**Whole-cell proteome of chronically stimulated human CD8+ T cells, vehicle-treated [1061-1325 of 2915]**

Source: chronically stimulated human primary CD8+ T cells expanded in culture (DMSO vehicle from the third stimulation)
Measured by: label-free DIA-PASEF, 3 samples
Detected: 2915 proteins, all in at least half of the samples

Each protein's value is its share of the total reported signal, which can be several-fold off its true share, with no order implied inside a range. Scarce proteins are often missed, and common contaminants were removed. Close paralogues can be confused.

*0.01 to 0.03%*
L-aminoadipate-semialdehyde dehydrogenase-phosphopantetheinyl transferase (AASDHPPT)
ATP-binding cassette sub-family E member 1 (ABCE1)
Acyl-coenzyme A thioesterase 9, mitochondrial (ACOT9)
Low molecular weight phosphotyrosine protein phosphatase (ACP1)
Adenylosuccinate lyase (ADSL)
GTP:AMP phosphotransferase AK3, mitochondrial (AK3)
Adenylate kinase 4, mitochondrial (AK4)
Aldo-keto reductase family 1 member A1 (AKR1A1)
Aflatoxin B1 aldehyde reductase member 2 (AKR7A2)
Aldehyde dehydrogenase X, mitochondrial (ALDH1B1)
AP-1 complex subunit mu-1 (AP1M1)
Adipocyte plasma membrane-associated protein (APMAP)
Apolipoprotein E (APOE)
Arf-GAP with Rho-GAP domain, ANK repeat and PH domain-containing protein 1 (ARAP1)
Rho GTPase-activating protein 1 (ARHGAP1)
Rho GTPase-activating protein 25 (ARHGAP25)
Rho guanine nucleotide exchange factor 2 (ARHGEF2)
ADP-ribosylation factor-like protein 1 (ARL1)
Ubiquitin-like-conjugating enzyme ATG3 (ATG3)
ATP synthase peripheral stalk subunit d, mitochondrial (ATP5PD)
V-type proton ATPase subunit d 1 (ATP6V0D1)
V-type proton ATPase catalytic subunit A (ATP6V1A)
V-type proton ATPase subunit B, brain isoform (ATP6V1B2)
Bone marrow stromal antigen 2 (BST2)
Calumenin (CALU)
Calcium/calmodulin-dependent protein kinase type 1 (CAMK1)
C-C chemokine receptor type 7 (CCR7)
T-cell surface glycoprotein CD5 (CD5)
CD99 antigen (CD99)
Translation initiation factor eIF2 assembly protein (CDC123)
Cyclin-dependent kinase 11B (CDK11B)
Chromodomain-helicase-DNA-binding protein 4 (CHD4)
Clustered mitochondria protein homolog (CLUH)
UMP-CMP kinase 2, mitochondrial (CMPK2)
Cap-specific mRNA (nucleoside-2'-O-)-methyltransferase 1 (CMTR1)
COP9 signalosome complex subunit 4 (COPS4)
Cytochrome c oxidase subunit 6C (COX6C)
Cytochrome c oxidase subunit 7A2, mitochondrial (COX7A2)
Cleavage and polyadenylation specificity factor subunit 6 (CPSF6)
Crk-like protein (CRKL)
Casein kinase II subunit beta (CSNK2B)
Cystathionine gamma-lyase (CTH)
Dipeptidyl peptidase 1 (CTSC)
Cullin-3 (CUL3)
Cytoplasmic FMR1-interacting protein 2 (CYFIP2)
Drebrin-like protein (DBNL)
DDB1- and CUL4-associated factor 5 (DCAF5)
Deoxycytidine kinase (DCK)
Probable ATP-dependent RNA helicase DDX46 (DDX46)
Exosome complex exonuclease RRP44 (DIS3)
Dihydrolipoyllysine-residue acetyltransferase component of pyruvate dehydrogenase complex, mitochondrial (DLAT)
DnaJ homolog subfamily A member 3, mitochondrial (DNAJA3)
DnaJ homolog subfamily C member 7 (DNAJC7)
Docking protein 2 (DOK2)
Dipeptidyl peptidase 9 (DPP9)
Dihydropyrimidinase-related protein 2 (DPYSL2)
Desmoplakin (DSP)
Cytoplasmic dynein 1 heavy chain 1 (DYNC1H1)
Enhancer of mRNA-decapping protein 4 (EDC4)
EH domain-containing protein 1 (EHD1)
Eukaryotic translation initiation factor 2A (EIF2A)
Interferon-induced, double-stranded RNA-activated protein kinase (EIF2AK2)
Translation initiation factor eIF2B subunit delta (EIF2B4)
Translation initiation factor eIF2B subunit epsilon (EIF2B5)
Eukaryotic translation initiation factor 3 subunit J (EIF3J)
Engulfment and cell motility protein 1 (ELMO1)
Elongin-B (ELOB)
Elongin-C (ELOC)
Enolase-phosphatase E1 (ENOPH1)
Persulfide dioxygenase ETHE1, mitochondrial (ETHE1)
Ena/VASP-like protein (EVL)
RNA-binding protein EWS (EWSR1)
Exosome complex component RRP42 (EXOSC7)
Protein FAM98B (FAM98B)
Phenylalanine--tRNA ligase alpha subunit (FARSA)
Ras GTPase-activating protein-binding protein 2 (G3BP2)
Galactokinase (GALK1)
H/ACA ribonucleoprotein complex subunit 1 (GAR1)
Guanylate-binding protein 2 (GBP2)
Grancalcin (GCA)
Glutaryl-CoA dehydrogenase, mitochondrial (GCDH)
Glyoxalase domain-containing protein 4 (GLOD4)
Glia maturation factor gamma (GMFG)
Mannose-1-phosphate guanylyltransferase regulatory subunit alpha (GMPPA)
Guanine nucleotide-binding protein-like 3 (GNL3)
COP9 signalosome complex subunit 1 (GPS1)
Beta-adrenergic receptor kinase 1 (GRK2)
G-rich sequence factor 1 (GRSF1)
Glutamate-rich WD repeat-containing protein 1 (GRWD1)
Glutathione synthetase (GSS)
General transcription factor II-I (GTF2I)
Histone H1.10 (H1-10)
Histone acetyltransferase type B catalytic subunit (HAT1)
Histone deacetylase 2 (HDAC2)
Hepatocyte growth factor-regulated tyrosine kinase substrate (HGS)
3-hydroxyisobutyryl-CoA hydrolase, mitochondrial (HIBCH)
Heterochromatin protein 1-binding protein 3 (HP1BP3)
Hippocalcin-like protein 1 (HPCAL1)
Peroxisomal multifunctional enzyme type 2 (HSD17B4)
Heat shock protein beta-1 (HSPB1)
Hsp70-binding protein 1 (HSPBP1)
17S U2 SnRNP complex component HTATSF1 (HTATSF1)
E3 ubiquitin-protein ligase HUWE1 (HUWE1)
Isoleucine--tRNA ligase, mitochondrial (IARS2)
Insulin-degrading enzyme (IDE)
Isopentenyl-diphosphate Delta-isomerase 1 (IDI1)
Interferon-induced protein 44 (IFI44)
Interferon-induced protein 44-like (IFI44L)
Isochorismatase domain-containing protein 1 (ISOC1)
Isochorismatase domain-containing protein 2 (ISOC2)
KH domain-containing, RNA-binding, signal transduction-associated protein 1 (KHDRBS1)
Kinesin light chain 1 (KLC1)
Kynurenine--oxoglutarate transaminase 3 (KYAT3)
Endoribonuclease LACTB2 (LACTB2)
Lysosomal-associated transmembrane protein 5 (LAPTM5)
La-related protein 1 (LARP1)
Delta(14)-sterol reductase LBR (LBR)
L-lactate dehydrogenase A-like 6B (LDHAL6B)
Galectin-9 (LGALS9)
Prelamin-A/C (LMNA)
Leupaxin (LPXN)
Leucine-rich repeat-containing protein 47 (LRRC47)
U6 snRNA-associated Sm-like protein LSm2 (LSM2)
Cation-dependent mannose-6-phosphate receptor (M6PR)
Core histone macro-H2A.1 (MACROH2A1)
Mitogen-activated protein kinase 1 (MAPK1)
7SK snRNA methylphosphate capping enzyme (MEPCE)
Small ribosomal subunit protein uS7m (MRPS7)
DNA mismatch repair protein Msh2 (MSH2)
Protein LYRIC (MTDH)
Exosome RNA helicase MTR4 (MTREX)
MYG1 exonuclease (MYG1)
N-alpha-acetyltransferase 15, NatA auxiliary subunit (NAA15)
N-acetyl-D-glucosamine kinase (NAGK)
Neurocalcin-delta (NCALD)
Neutral cholesterol ester hydrolase 1 (NCEH1)
NADH dehydrogenase [ubiquinone] 1 beta subcomplex subunit 4 (NDUFB4)
NADH dehydrogenase [ubiquinone] iron-sulfur protein 2, mitochondrial (NDUFS2)
NADH dehydrogenase [ubiquinone] iron-sulfur protein 7, mitochondrial (NDUFS7)
NADH dehydrogenase [ubiquinone] iron-sulfur protein 8, mitochondrial (NDUFS8)
Nuclear factor NF-kappa-B p105 subunit (NFKB1)
Nuclear factor NF-kappa-B p100 subunit (NFKB2)
H/ACA ribonucleoprotein complex subunit 2 (NHP2)
NIF3-like protein 1 (NIF3L1)
Protein NipSnap homolog 1 (NIPSNAP1)
Nucleolar complex protein 4 homolog (NOC4L)
Nucleolar protein 56 (NOP56)
GTPase NRas (NRAS)
Nuclear receptor-binding protein (NRBP1)
Nardilysin (NRDC)
Nurim (NRM)
Vesicle-fusing ATPase (NSF)
Nuclear pore complex protein Nup107 (NUP107)
Nucleoporin Nup43 (NUP43)
Nuclear pore complex protein Nup98-Nup96 (NUP98)
3-oxoacyl-[acyl-carrier-protein] synthase, mitochondrial (OXSM)
Programmed cell death protein 10 (PDCD10)
Programmed cell death protein 5 (PDCD5)
Pyruvate dehydrogenase E1 component subunit alpha, somatic form, mitochondrial (PDHA1)
Pyruvate dehydrogenase E1 component subunit beta, mitochondrial (PDHB)
Pyridoxal-dependent decarboxylase domain-containing protein 1 (PDXDC1)
Platelet endothelial cell adhesion molecule (PECAM1)
Prefoldin subunit 4 (PFDN4)
Glycerol-3-phosphate phosphatase (PGP)
PITH domain-containing protein 1 (PITHD1)
Perilipin-2 (PLIN2)
Mitochondrial-processing peptidase subunit beta (PMPCB)
Polymerase delta-interacting protein 2 (POLDIP2)
DNA-directed RNA polymerases I and III subunit RPAC1 (POLR1C)
DNA-directed RNA polymerase II subunit RPB2 (POLR2B)
Inorganic pyrophosphatase 2, mitochondrial (PPA2)
Serine/threonine-protein phosphatase PP1-beta catalytic subunit (PPP1CB)
Protein phosphatase 3 catalytic subunit alpha (PPP3CA)
Serine/threonine-protein phosphatase 6 catalytic subunit (PPP6C)
Peroxiredoxin-4 (PRDX4)
Perforin-1 (PRF1)
Ribose-phosphate pyrophosphokinase 1 (PRPS1)
Prosaposin (PSAP)
Proteasome subunit beta type-6 (PSMB6)
Parathymosin (PTMS)
Ras-related protein Rab-1B (RAB1B)
Geranylgeranyl transferase type-2 subunit alpha (RABGGTA)
Ras-related protein Ral-A (RALA)
E3 SUMO-protein ligase RanBP2 (RANBP2)
Ras-related protein Rap-2b (RAP2B)
RNA-binding protein 14 (RBM14)
Splicing factor 45 (RBM17)
ATP-dependent DNA helicase Q1 (RECQL)
Replication factor C subunit 4 (RFC4)
Replication factor C subunit 5 (RFC5)
Raftlin (RFTN1)
Regulator of G-protein signaling 10 (RGS10)
Regulator of microtubule dynamics protein 3 (RMDN3)
Large ribosomal subunit protein eL39 (RPL39/RPL39P5)
Ribonucleoside-diphosphate reductase large subunit (RRM1)
RNA 3'-terminal phosphate cyclase (RTCA)
Reticulon-3 (RTN3)
Protein S100-A9 (S100A9)
SAP domain-containing ribonucleoprotein (SARNP)
Signal peptidase complex catalytic subunit SEC11C (SEC11C)
Protein SEC13 homolog (SEC13)
SEC23-interacting protein (SEC23IP)
Protein transport protein Sec31A (SEC31A)
Semaphorin-4A (SEMA4A)
Septin-6 (SEPTIN6)
Septin-7 (SEPTIN7)
Septin-9 (SEPTIN9)
Small glutamine-rich tetratricopeptide repeat-containing protein alpha (SGTA)
S-phase kinase-associated protein 1 (SKP1)
Neutral amino acid transporter A (SLC1A4)
Stromal membrane-associated protein 2 (SMAP2)
U2 small nuclear ribonucleoprotein A' (SNRPA1)
U1 small nuclear ribonucleoprotein C (SNRPC)
Sorting nexin-5 (SNX5)
Sterol O-acyltransferase 1 (SOAT1)
Signal peptidase complex subunit 3 (SPCS3)
Serine palmitoyltransferase 1 (SPTLC1)
Sequestosome-1 (SQSTM1)
Serine/arginine-rich splicing factor 9 (SRSF9)
STAM-binding protein (STAMBP)
Signal transducer and activator of transcription 4 (STAT4)
Serine/threonine-protein kinase 4 (STK4)
Stomatin (STOM)
Succinate--CoA ligase [GDP-forming] subunit beta, mitochondrial (SUCLG2)
FACT complex subunit SPT16 (SUPT16H)
TAR DNA-binding protein 43 (TARDBP)
Protein TFG (TFG)
THUMP domain-containing protein 1 (THUMPD1)
Mitochondrial import inner membrane translocase subunit Tim22 (TIMM22)
Transmembrane emp24 domain-containing protein 2 (TMED2)
Transmembrane emp24 domain-containing protein 5 (TMED5)
Transmembrane emp24 domain-containing protein 7 (TMED7)
Putative divalent cation/proton antiporter TMEM165 (TMEM165)
Sigma intracellular receptor 2 (TMEM97)
Tumor necrosis factor ligand superfamily member 4 (TNFSF4)
Transportin-3 (TNPO3)
E3 ubiquitin-protein ligase TRIM21 (TRIM21)
E3 ubiquitin/ISG15 ligase TRIM25 (TRIM25)
Pachytene checkpoint protein 2 homolog (TRIP13)
tRNA methyltransferase 10 homolog C (TRMT10C)
Pre-rRNA-processing protein TSR1 homolog (TSR1)
Tubulin--tyrosine ligase-like protein 12 (TTLL12)
Thymidine phosphorylase (TYMP)
Ubiquitin-like modifier-activating enzyme 5 (UBA5)
Ubiquitin-like modifier-activating enzyme 6 (UBA6)
Ubiquitin-conjugating enzyme E2 K (UBE2K)
E3 ubiquitin-protein ligase UBR4 (UBR4)
UBX domain-containing protein 1 (UBXN1)
Ubiquitin carboxyl-terminal hydrolase isozyme L5 (UCHL5)
Uridine 5'-monophosphate synthase (UMPS)
Ubiquitin carboxyl-terminal hydrolase 10 (USP10)
Vesicle-associated membrane protein-associated protein A (VAPA)
Valine--tRNA ligase (VARS1)
Vinculin (VCL)
Vitamin K epoxide reductase complex subunit 1-like protein 1 (VKORC1L1)
Vacuolar protein sorting-associated protein 4A (VPS4A)
Ribosome biogenesis protein WDR12 (WDR12)
WD repeat-containing protein 18 (WDR18)
Xaa-Pro aminopeptidase 1 (XPNPEP1)
Exportin-7 (XPO7)
Zinc finger CCHC domain-containing protein 8 (ZCCHC8)
CAAX prenyl protease 1 homolog (ZMPSTE24)
Protein ZNRD2 (ZNRD2)
Zinc finger protein ZPR1 (ZPR1)
Zyxin (ZYX)